== Gallus gallus TRAP1 (TNF receptor associated protein 1) ==

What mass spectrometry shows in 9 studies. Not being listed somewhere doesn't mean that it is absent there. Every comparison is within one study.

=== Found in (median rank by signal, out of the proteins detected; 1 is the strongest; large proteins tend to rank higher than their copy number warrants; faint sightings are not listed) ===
  chondrogenic micromass culture	no. 24 of 5900 (1 study)
  DT40 cells	no. 300 of 5100 (2 studies, 230 to 380)
  liver	no. 310 of 3300 (2 studies, 85 to 540)
  brain	no. 780 of 6300 (1 study)
  midbrain	no. 780 of 5800 (1 study)
  bursa of Fabricius (Gallus gallus with Reticuloendotheliosis virus)	no. 780 of 5600 (1 study)

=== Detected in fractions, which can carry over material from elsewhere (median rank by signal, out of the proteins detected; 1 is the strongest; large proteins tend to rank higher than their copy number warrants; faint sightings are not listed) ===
  DT40 cells, chromatin	no. 16 of 4200 (1 study)

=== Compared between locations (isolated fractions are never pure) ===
  Gallus gallus embryo cells | migrasomes (trypsin) vs cell body | 2.2-fold higher (n=2)